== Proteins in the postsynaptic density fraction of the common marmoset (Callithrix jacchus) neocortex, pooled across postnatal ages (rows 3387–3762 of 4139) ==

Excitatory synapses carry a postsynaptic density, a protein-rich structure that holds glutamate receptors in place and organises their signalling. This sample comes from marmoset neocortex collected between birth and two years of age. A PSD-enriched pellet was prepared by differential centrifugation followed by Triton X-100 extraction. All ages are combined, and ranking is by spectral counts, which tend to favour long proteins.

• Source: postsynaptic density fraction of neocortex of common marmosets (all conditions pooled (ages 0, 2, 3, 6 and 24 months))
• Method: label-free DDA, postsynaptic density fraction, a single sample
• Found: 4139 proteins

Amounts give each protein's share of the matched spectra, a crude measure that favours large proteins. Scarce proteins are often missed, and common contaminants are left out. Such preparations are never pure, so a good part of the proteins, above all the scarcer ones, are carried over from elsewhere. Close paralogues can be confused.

Rank,Id,Name,Share (ppm)
3387,gi296211536,probable ATP-dependent RNA helicase DDX23 isoform X1,22
3388,gi296207848,leucine rich adaptor protein 1,22
3389,gi296202728,protein phosphatase 1 regulatory subunit 1B isoform X1,22
3390,gi675713624,LOW QUALITY PROTEIN: dedicator of cytokinesis protein 5,22
3391,gi675647586,rho GTPase-activating protein 10,22
3392,gi675656691,receptor-type tyrosine-protein phosphatase T isoform X4,22
3393,gi532513668,"serine--tRNA ligase, mitochondrial isoform b precursor",22
3394,gi296218426,vacuolar protein sorting-associated protein 37C isoform X1,22
3395,gi296202154,dehydrogenase/reductase SDR family member 13,22
3396,gi296199577,1-acyl-sn-glycerol-3-phosphate acyltransferase delta,22
3397,gi1061013946,PHD finger protein 14 isoform X2,22
3398,gi1060956305,COP9 signalosome complex subunit 5 isoform X1,22
3399,gi1060953686,insulin-like growth factor 2 mRNA-binding protein 2 isoform X1,22
3400,gi1060947713,semaphorin-4G,22
3401,gi1060933642,LOW QUALITY PROTEIN: protocadherin-8,22
3402,gi675721804,B-cell lymphoma/leukemia 11A isoform X1,22
3403,gi675737675,translocation protein SEC62,22
3404,gi675723663,protein Mpv17,22
3405,gi675675169,myotrophin isoform X2,22
3406,gi675672129,probable C-mannosyltransferase DPY19L1,22
3407,gi296192510,neuronal pentraxin-2,22
3408,gi675666217,calcium-binding protein 39,22
3409,gi675657404,proteasomal ubiquitin receptor ADRM1 isoform X1,22
3410,gi675642275,E3 ubiquitin-protein ligase TRIM56,22
3411,gi675642111,dnaJ homolog subfamily C member 30,22
3412,gi532515452,protein FAM45A,22
3413,gi296223817,"polyribonucleotide nucleotidyltransferase 1, mitochondrial isoform X1",22
3414,gi296229968,parafibromin,22
3415,gi296226204,rho GTPase-activating protein 31,22
3416,gi296222015,BAG family molecular chaperone regulator 4,22
3417,gi296221476,glutaredoxin-3,22
3418,gi532451433,perilipin-3 isoform 1,22
3419,gi296195298,"electron transfer flavoprotein-ubiquinone oxidoreductase, mitochondrial",22
3420,gi675655318,protein NDRG3 isoform X1,22
3421,gi296190119,charged multivesicular body protein 5,22
3422,gi296189727,annexin A1,22
3423,gi1060961551,complement decay-accelerating factor isoform X1,22
3424,gi532451225,mitofusin-1,22
3425,gi296220342,coiled-coil-helix-coiled-coil-helix domain-containing protein 1,22
3426,gi296200287,D-tyrosyl-tRNA(Tyr) deacylase 1,22
3427,gi296197921,ubiquinol-cytochrome-c reductase complex assembly factor 2,22
3428,gi296194360,transcription factor BTF3,22
3429,gi1060949700,frizzled-3,22
3430,gi1061010842,LOW QUALITY PROTEIN: CUB and sushi domain-containing protein 2,22
3431,gi1061019216,protein diaphanous homolog 2 isoform X1,22
3432,gi296218993,DNA-binding protein SMUBP-2,22
3433,gi532504898,TNF receptor-associated factor 4,22
3434,gi675680768,mitochondrial inner membrane protease ATP23 homolog isoform X1,22
3435,gi675664016,sodium channel protein type 1 subunit alpha isoform X1,22
3436,gi1060966883,chromosome transmission fidelity protein 8 homolog,22
3437,gi1060954994,lipoma HMGIC fusion partner-like 4 protein,22
3438,gi1060931037,OX-2 membrane glycoprotein-like,22
3439,gi1060933844,plastin-2,22
3440,gi296203592,ubiquitin carboxyl-terminal hydrolase 12 isoform X1,22
3441,gi296193535,beta-synuclein,22
3442,gi675643560,serine/threonine-protein phosphatase 2A 55 kDa regulatory subunit B beta isoform isoform X1,22
3443,gi532523646,kinesin-like protein KIF3C,22
3444,gi1060976524,CUGBP Elav-like family member 5,22
3445,gi1060936562,LOW QUALITY PROTEIN: clathrin heavy chain 2,22
3446,gi675636185,rho guanine nucleotide exchange factor 7 isoform X1,22
3447,gi675727692,caM kinase-like vesicle-associated protein isoform X1,22
3448,gi1060971247,LOW QUALITY PROTEIN: multiple epidermal growth factor-like domains protein 8,22
3449,gi1061005770,bone morphogenetic protein receptor type-2,22
3450,gi1061008810,regulator of nonsense transcripts 2 isoform X1,22
3451,gi1061020344,coiled-coil domain-containing protein 120 isoform X2,22
3452,gi1061012283,volume-regulated anion channel subunit LRRC8B isoform X1,22
3453,gi1061003925,LOW QUALITY PROTEIN: E3 ubiquitin-protein ligase UBR3,22
3454,gi1060997254,LOW QUALITY PROTEIN: polymerase delta-interacting protein 2,22
3455,gi1060984429,ran-binding protein 9,22
3456,gi1060967147,CKLF-like MARVEL transmembrane domain-containing protein 4,22
3457,gi1060961711,synaptosomal-associated protein 47,22
3458,gi675659027,LIM domain-containing protein 2,22
3459,gi1061013734,transformer-2 protein homolog alpha,22
3460,gi675722800,putative ATP-dependent RNA helicase DHX57 isoform X1,22
3461,gi675708573,AP-3 complex subunit mu-1 isoform X1,22
3462,gi390462611,LOW QUALITY PROTEIN: serine/arginine-rich splicing factor 6,22
3463,gi675750117,zinc finger and BTB domain-containing protein 18 isoform X3,22
3464,gi675702666,sorting nexin-32 isoform X1,22
3465,gi532505628,rab-like protein 2B isoform 1,22
3466,gi532505314,voltage-dependent calcium channel gamma-4 subunit,22
3467,gi532443583,fatty aldehyde dehydrogenase isoform 1,22
3468,gi532288088,phosphatidylinositide phosphatase SAC2 isoform 1,22
3469,gi532273828,aspartoacylase,22
3470,gi390476493,"nuclease EXOG, mitochondrial isoform X1",22
3471,gi296234942,glycine receptor subunit alpha-2 isoform X2,22
3472,gi296227553,neutral cholesterol ester hydrolase 1 isoform X1,22
3473,gi296207485,trafficking protein particle complex subunit 3 isoform X1,22
3474,gi296195490,GRB2-associated-binding protein 1 isoform X1,22
3475,gi296190409,endoplasmic reticulum resident protein 44,22
3476,gi296213856,CTD small phosphatase-like protein 2,22
3477,gi675769693,teneurin-1-like,19
3478,gi532523988,nuclear receptor-binding protein 2,19
3479,gi675737598,protein kinase C iota type,19
3480,gi675698377,alpha-parvin,19
3481,gi296191935,E3 ubiquitin-protein ligase RBX1,19
3482,gi1061017018,diacylglycerol kinase alpha isoform X3,19
3483,gi1061010204,rho guanine nucleotide exchange factor 10-like protein isoform X1,19
3484,gi1061001976,myosin-IIIb,19
3485,gi1060971980,protein Smaug homolog 2 isoform X2,19
3486,gi1060956579,OTU domain-containing protein 6B isoform X1,19
3487,gi675724478,protein FAM49A isoform X1,19
3488,gi296223692,"sprouty-related, EVH1 domain-containing protein 2 isoform X1",19
3489,gi296222772,cadherin-20,19
3490,gi390476751,ras-related protein Rab-13,19
3491,gi532521152,solute carrier family 12 member 6 isoform e,19
3492,gi532290678,hippocalcin-like protein 1,19
3493,gi296193434,mitogen-activated protein kinase 9 isoform X5,19
3494,gi675659270,carbonic anhydrase 4,19
3495,gi675728269,twinfilin-2 isoform X1,19
3496,gi532517973,receptor-type tyrosine-protein phosphatase zeta isoform 2 precursor,19
3497,gi675725726,eukaryotic translation initiation factor 4 gamma 1 isoform X1,19
3498,gi296205588,cell differentiation protein RCD1 homolog isoform X1,19
3499,gi296210689,calumenin isoform X1,19
3500,gi296211840,RISC-loading complex subunit TARBP2 isoform X1,19
3501,gi532285986,synaptotagmin-12,19
3502,gi675692451,nesprin-3,19
3503,gi675659587,protein Njmu-R1 isoform X1,19
3504,gi532523070,cyclin-dependent kinase 8,19
3505,gi532522236,transcriptional repressor CTCF isoform 1,19
3506,gi532511496,mitochondrial fission process protein 1 isoform a,19
3507,gi532444521,tyrosine-protein phosphatase non-receptor type 3 isoform 1,19
3508,gi532343035,voltage-dependent T-type calcium channel subunit alpha-1I isoform b,19
3509,gi390478714,LOW QUALITY PROTEIN: long-chain fatty acid transport protein 1,19
3510,gi296212761,mitochondrial 10-formyltetrahydrofolate dehydrogenase,19
3511,gi390467943,potassium voltage-gated channel subfamily C member 2 isoform X1,19
3512,gi390466685,transmembrane protein 106B,19
3513,gi296236899,SWI/SNF-related matrix-associated actin-dependent regulator of chromatin subfamily B member 1 isoform X1,19
3514,gi296226640,"phosphatidylinositol 3,4,5-trisphosphate-dependent Rac exchanger 2 protein isoform X1",19
3515,gi296224790,diacylglycerol kinase gamma isoform X1,19
3516,gi296223105,LOW QUALITY PROTEIN: CCR4-NOT transcription complex subunit 11,19
3517,gi296221710,BCL2/adenovirus E1B 19 kDa protein-interacting protein 3-like isoform X1,19
3518,gi675647174,H(+)/Cl(-) exchange transporter 3 isoform X3,19
3519,gi675761839,DNA repair protein XRCC1,19
3520,gi675680737,protein-lysine methyltransferase METTL21B isoform X1,19
3521,gi1060993532,activity-dependent neuroprotector homeobox protein,19
3522,gi1061002467,"probable threonine--tRNA ligase 2, cytoplasmic",19
3523,gi1060936280,bromodomain-containing protein 3 isoform X1,19
3524,gi1060964144,SH3 and PX domain-containing protein 2B isoform X1,19
3525,gi296201858,LOW QUALITY PROTEIN: protein SMG8,19
3526,gi675757243,trafficking protein particle complex subunit 5 isoform X1,19
3527,gi675753113,COX assembly mitochondrial protein 2 homolog,19
3528,gi675680350,nascent polypeptide-associated complex subunit alpha isoform X1,19
3529,gi675655928,DDRGK domain-containing protein 1,19
3530,gi532524742,multifunctional protein ADE2 isoform 2,19
3531,gi532523558,uncharacterized protein KIAA0930 isoform b,19
3532,gi532519650,myotubularin-related protein 9,19
3533,gi532452821,WD repeat-containing protein 91,19
3534,gi390469481,"glutaredoxin-related protein 5, mitochondrial",19
3535,gi390461030,neuron-specific protein family member 1,19
3536,gi315570282,selenoprotein H,19
3537,gi296227657,SLIT and NTRK-like protein 3,19
3538,gi296218546,syntaxin-5,19
3539,gi296212798,periodic tryptophan protein 1 homolog isoform X1,19
3540,gi296212367,receptor-type tyrosine-protein phosphatase R isoform X1,19
3541,gi296210182,GTP-binding protein Rheb isoform X2,19
3542,gi296208761,glutathione S-transferase Mu 5,19
3543,gi296207856,5-methylcytosine rRNA methyltransferase NSUN4,19
3544,gi296202224,vitronectin,19
3545,gi1061021272,pseudopodium-enriched atypical kinase 1,19
3546,gi296195084,storkhead-box protein 2 isoform X1,19
3547,gi296196556,sec1 family domain-containing protein 2 isoform X1,19
3548,gi532210835,plexin-A3 precursor,19
3549,gi532504032,1-acyl-sn-glycerol-3-phosphate acyltransferase gamma,19
3550,gi532442867,WW domain-binding protein 11,19
3551,gi296198194,peroxisome biogenesis factor 6,19
3552,gi296197494,serine/threonine-protein kinase PRP4 homolog isoform X1,19
3553,gi296193362,"rRNA methyltransferase 2, mitochondrial",19
3554,gi1060964955,"high affinity cAMP-specific and IBMX-insensitive 3',5'-cyclic phosphodiesterase 8B isoform X1",19
3555,gi1060961742,gap junction gamma-2 protein,19
3556,gi675666288,EF-hand domain-containing protein D1,19
3557,gi296226887,"type 2 phosphatidylinositol 4,5-bisphosphate 4-phosphatase",19
3558,gi1060945916,zinc finger CCCH domain-containing protein 7A,19
3559,gi1060962788,transformation/transcription domain-associated protein isoform X1,19
3560,gi296201626,"A-kinase anchor protein 10, mitochondrial isoform X1",19
3561,gi675738455,protein C3orf33 homolog,19
3562,gi675686320,tyrosine-protein kinase CSK isoform X1,19
3563,gi675680920,serine/threonine-protein kinase TBK1 isoform X1,19
3564,gi675660311,sterile alpha motif domain-containing protein 14,19
3565,gi675637567,transient receptor potential cation channel subfamily M member 3 isoform X9,19
3566,gi532439383,serine/threonine-protein phosphatase 6 regulatory subunit 1,19
3567,gi532348251,neuralized-like protein 1A,19
3568,gi532218031,ATP-binding cassette sub-family A member 2 isoform a,19
3569,gi296212494,early endosome antigen 1 isoform X1,19
3570,gi296203156,nuclear pore complex protein Nup85 isoform X1,19
3571,gi296195521,short coiled-coil protein isoform X1,19
3572,gi675642271,AP-1 complex subunit sigma-1A isoform X1,19
3573,gi1060971605,"glutamate receptor ionotropic, kainate 5 isoform X1",19
3574,gi675701716,isoaspartyl peptidase/L-asparaginase-like,19
3575,gi1060958793,trafficking kinesin-binding protein 1 isoform X1,19
3576,gi675744556,gamma-interferon-inducible protein 16,19
3577,gi675711006,protein O-GlcNAcase,19
3578,gi675700186,rho GTPase-activating protein 1,19
3579,gi532291466,ankyrin repeat and LEM domain-containing protein 2,19
3580,gi296200889,YTH domain-containing family protein 1,19
3581,gi675664370,zinc finger E-box-binding homeobox 2 isoform X1,19
3582,gi675676217,rap guanine nucleotide exchange factor 3 isoform X1,19
3583,gi1060962774,actin-related protein 2/3 complex subunit 1B,19
3584,gi1060942298,"28S ribosomal protein S15, mitochondrial",19
3585,gi1060942942,pleckstrin homology domain-containing family A member 7 isoform X1,19
3586,gi1060950021,tumor suppressor candidate 3 isoform X1,19
3587,gi1060951998,aftiphilin isoform X1,19
3588,gi296228667,acidic leucine-rich nuclear phosphoprotein 32 family member E isoform X1,16
3589,gi532340943,protein odr-4 homolog isoform 1,16
3590,gi532275656,transcription factor 20 isoform 1,16
3591,gi532212899,serpin B6 isoform c,16
3592,gi532210421,sodium-dependent phosphate transporter 2,16
3593,gi390470344,leucine zipper protein 2 isoform X1,16
3594,gi390466740,LOW QUALITY PROTEIN: collagen alpha-2(I) chain,16
3595,gi296234865,anosmin-1,16
3596,gi296215579,vasohibin-1,16
3597,gi296225495,"2',5'-phosphodiesterase 12",16
3598,gi296223476,semaphorin-4F isoform X1,16
3599,gi296215929,tectonin beta-propeller repeat-containing protein 2,16
3600,gi296214289,cell death regulator Aven,16
3601,gi296223958,S1 RNA-binding domain-containing protein 1 isoform X1,16
3602,gi675640645,DNA topoisomerase 3-beta-1 isoform X1,16
3603,gi296213736,LOW QUALITY PROTEIN: tyrosine-protein phosphatase non-receptor type 9,16
3604,gi532502980,kin of IRRE-like protein 3 isoform 1 precursor,16
3605,gi296226048,sorting nexin-4 isoform X1,16
3606,gi675640960,activating signal cointegrator 1 complex subunit 2,16
3607,gi675734688,RNA-binding protein 12B,16
3608,gi532270890,leucine-rich repeat and fibronectin type-III domain-containing protein 4 precursor,16
3609,gi532341745,CCR4-NOT transcription complex subunit 3,16
3610,gi532451695,exportin-7,16
3611,gi532517248,F-box/LRR-repeat protein 18,16
3612,gi675657605,glyoxalase domain-containing protein 4 isoform X1,16
3613,gi675671942,vang-like protein 1,16
3614,gi675733395,LOW QUALITY PROTEIN: aspartyl/asparaginyl beta-hydroxylase,16
3615,gi675744825,peroxisomal biogenesis factor 19 isoform X3,16
3616,gi675664780,"3-hydroxyisobutyryl-CoA hydrolase, mitochondrial isoform X1",16
3617,gi675767514,oligophrenin-1,16
3618,gi390466601,tax1-binding protein 1 isoform X1,16
3619,gi296212307,nuclear pore complex protein Nup107,16
3620,gi675739148,5'-3' exoribonuclease 1 isoform X1,16
3621,gi675679581,aladin,16
3622,gi675671444,palmdelphin,16
3623,gi675666141,E3 ubiquitin-protein ligase TRIP12 isoform X1,16
3624,gi296213360,unconventional myosin-Ie,16
3625,gi1061020269,WD repeat-containing protein 44 isoform X1,16
3626,gi296211966,SAP domain-containing ribonucleoprotein isoform X2,16
3627,gi296190795,proteasome subunit beta type-7,16
3628,gi1060990287,LOW QUALITY PROTEIN: mediator of DNA damage checkpoint protein 1,16
3629,gi1060982462,"arf-GAP with Rho-GAP domain, ANK repeat and PH domain-containing protein 2",16
3630,gi1060971534,U4/U6 small nuclear ribonucleoprotein Prp31,16
3631,gi1060943857,neuroblast differentiation-associated protein AHNAK isoform X1,16
3632,gi1060937309,MICAL-like protein 1,16
3633,gi675707382,LOW QUALITY PROTEIN: seizure 6-like protein 2,16
3634,gi532503961,ribose-phosphate pyrophosphokinase 2 isoform 2,16
3635,gi675645969,beta-actin-like protein 2 isoform X1,16
3636,gi391852636,ATP-dependent RNA helicase DDX3Y,16
3637,gi675730698,transmembrane and coiled-coil domains protein 1 isoform X1,16
3638,gi1061017371,fibroblast growth factor receptor substrate 2,16
3639,gi675774283,FERM and PDZ domain-containing protein 4 isoform X1,16
3640,gi1060982301,sister chromatid cohesion protein PDS5 homolog A isoform X1,16
3641,gi1060948200,transforming acidic coiled-coil-containing protein 2 isoform X9,16
3642,gi1060963316,protocadherin alpha-9,16
3643,gi1061021189,paraneoplastic antigen-like protein 6B,16
3644,gi296191840,galectin-1,16
3645,gi296211626,SWI/SNF-related matrix-associated actin-dependent regulator of chromatin subfamily D member 1 isoform X1,16
3646,gi296203574,myotubularin-related protein 6 isoform X1,16
3647,gi296207378,"tyrosine--tRNA ligase, cytoplasmic isoform X1",16
3648,gi296196639,"translation factor GUF1, mitochondrial isoform X1",16
3649,gi296195130,signal peptidase complex subunit 3,16
3650,gi1061020313,TGF-beta-activated kinase 1 and MAP3K7-binding protein 3 isoform X1,16
3651,gi1061018089,anaphase-promoting complex subunit 7 isoform X1,16
3652,gi1061006177,protein unc-80 homolog isoform X1,16
3653,gi1060969801,interferon-induced GTP-binding protein Mx1 isoform X1,16
3654,gi1060961769,protein ELYS isoform X1,16
3655,gi1060940556,serine/threonine-protein kinase VRK1 isoform X1,16
3656,gi1060933308,unconventional myosin-XVI,16
3657,gi296206670,nicotinamide/nicotinic acid mononucleotide adenylyltransferase 1,16
3658,gi296206491,transmembrane protein 240,16
3659,gi296206236,signal transducing adapter molecule 1 isoform X1,16
3660,gi296206180,heat shock 70 kDa protein 14 isoform X1,16
3661,gi296204124,"28S ribosomal protein S11, mitochondrial isoform X1",16
3662,gi296201276,syntaxin-8,16
3663,gi532214613,protein Shroom2,16
3664,gi675712475,BRISC complex subunit Abro1 isoform X1,16
3665,gi1060944727,LOW QUALITY PROTEIN: cell surface glycoprotein MUC18,16
3666,gi1060967904,LOW QUALITY PROTEIN: katanin p80 WD40 repeat-containing subunit B1,16
3667,gi1060969293,pericentrin isoform X1,16
3668,gi1061017940,overexpressed in colon carcinoma 1 protein isoform X1,16
3669,gi296194262,arylsulfatase B,16
3670,gi296195347,microtubule-associated protein 9,16
3671,gi296198078,lactoylglutathione lyase,16
3672,gi296204357,secreted frizzled-related protein 3,16
3673,gi296205950,COP9 signalosome complex subunit 8,16
3674,gi296207169,nuclear migration protein nudC,16
3675,gi296210922,protein FAM234B,16
3676,gi296224381,peptidyl-prolyl cis-trans isomerase FKBP1B isoform X1,16
3677,gi296228928,SNARE-associated protein Snapin,16
3678,gi296230405,importin-9 isoform X1,16
3679,gi390469686,cell adhesion molecule 1 isoform X6,16
3680,gi532270026,dihydroxyacetone phosphate acyltransferase,16
3681,gi532289210,receptor tyrosine-protein kinase erbB-4 isoform JM-a/CVT-1 precursor,16
3682,gi532327475,inactive ubiquitin carboxyl-terminal hydrolase 54,16
3683,gi532513060,transmembrane protein 186,16
3684,gi532514312,protein FAM110B,16
3685,gi675638710,phospholipid phosphatase-related protein type 1,16
3686,gi675657062,NFX1-type zinc finger-containing protein 1,16
3687,gi675658892,Golgi SNAP receptor complex member 2 isoform X1,16
3688,gi675662090,"LOW QUALITY PROTEIN: translation initiation factor IF-3, mitochondrial",16
3689,gi675675575,transmembrane protein 209 isoform X1,16
3690,gi675751375,anamorsin,16
3691,gi1060960585,astrocytic phosphoprotein PEA-15 isoform X3,16
3692,gi296225445,"LOW QUALITY PROTEIN: choline dehydrogenase, mitochondrial",16
3693,gi1060935206,testis-expressed sequence 10 protein isoform X1,16
3694,gi1061001113,von Willebrand factor A domain-containing protein 8,16
3695,gi532209093,myelin protein P0 precursor,16
3696,gi675649664,gamma-aminobutyric acid receptor subunit gamma-1,16
3697,gi675727413,WD repeat-containing protein 6 isoform X1,16
3698,gi675687864,thrombospondin-1,16
3699,gi675665876,aspartyl aminopeptidase isoform X1,16
3700,gi532517624,"phosphatidylinositol 3,4,5-trisphosphate 5-phosphatase 2",16
3701,gi532218613,ribonucleoprotein PTB-binding 1,16
3702,gi296224367,putative peptidyl-tRNA hydrolase PTRHD1,16
3703,gi296209032,cytosolic 5'-nucleotidase 3A isoform X1,16
3704,gi296208144,phosphoglucomutase-1 isoform X1,16
3705,gi1061004871,coiled-coil domain-containing protein 93 isoform X1,16
3706,gi296219672,centriolar coiled-coil protein of 110 kDa isoform X1,16
3707,gi1060964911,junction-mediating and -regulatory protein isoform X1,16
3708,gi532524016,chromodomain-helicase-DNA-binding protein 5,16
3709,gi1061004033,STE20/SPS1-related proline-alanine-rich protein kinase,16
3710,gi296199683,myosin regulatory light polypeptide 9,16
3711,gi347943515,cytochrome c,16
3712,gi1060998251,SRC kinase signaling inhibitor 1 isoform X7,16
3713,gi390468646,LOW QUALITY PROTEIN: microtubule-associated protein 1A,16
3714,gi675775573,MKL/myocardin-like protein 1 isoform X1,16
3715,gi1060946583,mitogen-activated protein kinase 8 isoform X2,16
3716,gi1060933947,semaphorin-4D,16
3717,gi1060937623,pannexin-2 isoform X1,16
3718,gi532329217,slit homolog 3 protein isoform 2 precursor,14
3719,gi296220505,vacuolar protein sorting-associated protein 26A isoform X1,14
3720,gi296224223,"39S ribosomal protein L33, mitochondrial",14
3721,gi296224379,splicing factor 3B subunit 6,14
3722,gi296225010,phosphatidylinositide phosphatase SAC1 isoform X1,14
3723,gi296227673,protein phosphatase 1L,14
3724,gi296230793,histone-lysine N-methyltransferase SMYD3 isoform X1,14
3725,gi296232175,non-histone chromosomal protein HMG-14,14
3726,gi296232530,"39S ribosomal protein L54, mitochondrial",14
3727,gi296232651,"ATP-dependent Clp protease proteolytic subunit, mitochondrial isoform X1",14
3728,gi390461057,"LOW QUALITY PROTEIN: grpE protein homolog 1, mitochondrial",14
3729,gi390462624,serine incorporator 3,14
3730,gi390471066,protein CCSMST1,14
3731,gi675714611,dual specificity protein phosphatase 26,14
3732,gi532503448,transcription elongation factor A protein 3,14
3733,gi532508534,coiled-coil domain-containing protein 85C,14
3734,gi532512398,fatty acyl-CoA reductase 1,14
3735,gi675648510,PDZ and LIM domain protein 5 isoform X1,14
3736,gi675649697,transmembrane protein 33,14
3737,gi675658533,alanyl-tRNA editing protein Aarsd1,14
3738,gi675661949,probable palmitoyltransferase ZDHHC20 isoform X1,14
3739,gi675690079,fermitin family homolog 2 isoform X1,14
3740,gi675695853,spliceosome-associated protein CWC15 homolog,14
3741,gi675701813,ubiquinol-cytochrome-c reductase complex assembly factor 3,14
3742,gi675709260,graves disease carrier protein isoform X1,14
3743,gi675755628,pyridoxal kinase isoform X1,14
3744,gi296212578,diphosphoinositol polyphosphate phosphohydrolase 2 isoform X1,14
3745,gi296219023,7-dehydrocholesterol reductase,14
3746,gi675754149,roundabout homolog 1 isoform X1,14
3747,gi296205493,von Willebrand factor C domain-containing protein 2-like,14
3748,gi296193958,m7GpppN-mRNA hydrolase isoform X1,14
3749,gi1060960417,myocyte-specific enhancer factor 2D,14
3750,gi296191030,tyrosine-protein kinase ABL1,14
3751,gi532516730,unconventional myosin-XVIIIa isoform a,14
3752,gi390467989,liprin-alpha-2 isoform X17,14
3753,gi532441089,alpha-1-syntrophin,14
3754,gi675674949,serine/threonine-protein kinase B-raf isoform X1,14
3755,gi675758796,ras-related protein Rab-8A isoform X1,14
3756,gi1060944474,LOW QUALITY PROTEIN: oxysterol-binding protein-related protein 5,14
3757,gi296202238,serine/threonine-protein kinase NLK isoform X1,14
3758,gi390466531,LOW QUALITY PROTEIN: transmembrane emp24 domain-containing protein 4,14
3759,gi1060933418,SLIT and NTRK-like protein 1,14
3760,gi1060935198,syntaxin-17,14
3761,gi1060946444,ras-GEF domain-containing family member 1A isoform X1,14
3762,gi1060949706,elongator complex protein 3,14